DGDG 16:0_18:2

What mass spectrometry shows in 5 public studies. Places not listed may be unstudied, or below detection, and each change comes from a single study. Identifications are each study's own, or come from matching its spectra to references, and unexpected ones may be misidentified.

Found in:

- feces (Mus musculus) | 2 studies
- aerial parts (Arabidopsis thaliana) | 1 study
- shoot (Arabidopsis thaliana) | 1 study
- fruit (Fragaria x ananassa) | 1 study
- stool (Homo sapiens) | 1 study
- fruit (Malus domestica) | 1 study
- cecal contents (Mus musculus) | 1 study
- cecal contents (Mus musculus with Clostridioides difficile) | 1 study
- leaf (Ocimum basilicum) | 1 study
- aerial parts (Oryza sativa) | 1 study
- aerial parts (Solanum melongena) | 1 study